## Mitochondrial carrier protein (CHLRE_06g295400v5), Chlamydomonas reinhardtii

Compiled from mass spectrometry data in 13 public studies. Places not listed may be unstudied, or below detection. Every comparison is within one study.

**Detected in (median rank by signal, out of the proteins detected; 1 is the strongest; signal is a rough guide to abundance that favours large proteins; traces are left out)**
- cultured cells [rank 1200 of 2600 (11 studies, middle half 710 to 1400)]

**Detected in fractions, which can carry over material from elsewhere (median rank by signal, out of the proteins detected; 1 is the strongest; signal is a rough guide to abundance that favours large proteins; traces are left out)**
- cultured cells, mitochondria [rank 170 of 600 (1 study)]
- cultured cells, membranes [rank 440 of 1800 (1 study)]

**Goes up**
- very low CO2 (24 h) vs high CO2, in wild type [Chlamydomonas reinhardtii CC-4349 cells grown photoautotrophically]: 2.1× (n=6)
- very low CO2 (24 h) vs high CO2, in CP12 deletion mutant [Chlamydomonas reinhardtii CC-4349 cells grown photoautotrophically]: 1.9× (n=6)